PF3D7_0104300 Ubiquitin carboxyl-terminal hydrolase 1, putative, Plasmodium falciparum

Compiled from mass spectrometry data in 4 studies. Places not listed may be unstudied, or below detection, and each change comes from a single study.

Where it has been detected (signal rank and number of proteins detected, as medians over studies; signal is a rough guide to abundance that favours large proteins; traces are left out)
- cultured cells (Plasmodium falciparum with Homo sapiens) — no. 1200 of 2600 (1 study)
- cultured cells — no. 1800 of 3800 (2 studies, 1500 to 2000)
- gametocytes — no. 2300 of 4300 (1 study)
- asexual blood stage (Plasmodium falciparum with Homo sapiens) — no. 3700 of 5900 (1 study)